== zwf, Glucose-6-phosphate 1-dehydrogenase in Helicobacter pylori [Q9ZKB2] ==

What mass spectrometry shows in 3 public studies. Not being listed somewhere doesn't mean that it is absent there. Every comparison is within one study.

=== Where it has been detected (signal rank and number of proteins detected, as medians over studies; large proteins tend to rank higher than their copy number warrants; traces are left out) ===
- cultured cells	#520 of 1100 (3 studies, 340 to 540)

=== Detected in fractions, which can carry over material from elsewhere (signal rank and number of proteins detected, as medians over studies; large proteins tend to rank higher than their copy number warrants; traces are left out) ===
- cultured cells, shaving supernatant	#150 of 800 (1 study)

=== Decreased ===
- trypsin shaving vs no trypsin, 10 min, unfixed cells — shaving supernatant of live Helicobacter pylori strain J99 cells — 2.5× (n=4)
- trypsin shaving vs no trypsin, 20 min, unfixed cells — shaving supernatant of live Helicobacter pylori strain J99 cells — 2.2× (n=4)
- trypsin shaving vs no trypsin, 30 min, unfixed cells — shaving supernatant of live Helicobacter pylori strain J99 cells — 2.2× (n=4)